## modA – Molybdate transport protein (ABC superfamily, peri_bind) in Klebsiella pneumoniae

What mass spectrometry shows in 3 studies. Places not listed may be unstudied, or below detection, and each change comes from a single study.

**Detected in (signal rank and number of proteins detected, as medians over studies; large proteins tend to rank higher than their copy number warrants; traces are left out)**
- cultured cells — no. 640 of 1700 (3 studies, 220 to 770)

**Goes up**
- PaDBS1R1-resistant Klebsiella pneumoniae grown in LB medium vs PaDBS1R1-sensitive Klebsiella pneumoniae grown in LB medium | resistant vs sensitive strain, both grown with 5.8 µmol/L PaDBS1R1 | 3.6× (n=3)

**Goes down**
- PaDBS1R1-sensitive Klebsiella pneumoniae grown in LB medium | PaDBS1R1 (5.8 µmol/L) vs untreated, in sensitive strain | 3.6× (n=3)